# Lrrc23, Leucine-rich repeat-containing protein 23 in Mus musculus [O35125]

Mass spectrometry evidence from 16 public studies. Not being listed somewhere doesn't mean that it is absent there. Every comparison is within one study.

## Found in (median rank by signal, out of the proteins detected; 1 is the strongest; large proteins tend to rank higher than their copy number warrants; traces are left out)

* round spermatids; rank 900 of 6100 (2 studies, 860 to 930)
* sperm; rank 870 of 4600 (2 studies, 780 to 960)
* testis; rank 1800 of 4400 (7 studies, 1000 to 2500)
* alveolar type 2 cells; rank 2600 of 3700 (1 study)
* forebrain; rank 4300 of 7600 (1 study)

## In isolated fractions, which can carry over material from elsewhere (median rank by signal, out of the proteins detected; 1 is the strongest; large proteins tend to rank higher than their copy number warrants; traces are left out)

* lung, nuclear extract; rank 820 of 7400 (1 study)

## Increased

* sorted male germ cells from mouse testis; early pachytene vs zygotene spermatocytes: 1.5-fold (n=3)

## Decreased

* sperm from the cauda epididymis of 8-week-old male mice; Tmem232 knockout vs wild type: 2.8-fold (n=3)
* testis of 11-month-old male mice; human aromatase overexpression (AROM+) vs wild type: 1.6-fold (n=3)
* testes of adult mice; Mov10l1 conditional knockout vs littermate control: 1.6-fold (n=5)
* testis of six-week-old male C57 mice; NHWD870 (4 mg/kg, 3 weeks) vs untreated: 1.7-fold (n=3)

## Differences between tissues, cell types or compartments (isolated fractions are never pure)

* Mus musculus nuclear extract; lung vs liver, ZT7: quantified only in Lung ZT7 (n=3)
* Mus musculus nuclear extract; lung vs liver, ZT10: quantified only in Lung ZT10 (n=3)